# Human BT-474 breast cancer cell medium after 20 µM Fasnall compared with DMSO

BT-474 cells, a human breast cancer line, were exposed to 20 µM Fasnall or DMSO for 24 h in RPMI-1640 with dialysed serum, and the medium was then analysed. Fasnall is reported here to act as a mitochondrial Complex I inhibitor rather than a selective fatty acid synthase inhibitor. Cells with blocked Complex I typically burn more glucose to lactate.

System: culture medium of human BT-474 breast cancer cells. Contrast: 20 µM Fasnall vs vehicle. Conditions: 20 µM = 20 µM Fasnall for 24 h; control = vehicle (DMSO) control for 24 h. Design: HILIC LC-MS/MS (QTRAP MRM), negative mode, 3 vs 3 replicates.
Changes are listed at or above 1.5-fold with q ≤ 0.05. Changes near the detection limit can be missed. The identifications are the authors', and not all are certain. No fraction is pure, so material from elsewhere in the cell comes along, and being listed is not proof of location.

Of 50 compounds tested, 5 were higher and 2 lower in “20 µM” than in “control”.

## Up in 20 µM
- Lactic acid | 3.6×, q=0.0003
- Taurine | 2.8×, q=0.0003
- Fumaric acid | 2.7×, q=0.03
- Malic acid | 1.9×, q=0.007
- Riboflavin | 1.5×, q=0.05

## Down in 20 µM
- 2-Oxoglutaric acid | 1.9×, q=0.002
- Glucose | 1.6×, q=0.04

Lactic acid, taurine and fumaric acid accumulate in the medium, while glucose and 2-oxoglutaric acid are depleted. Malate also rises, so several TCA cycle acids are exported in greater amounts under treatment.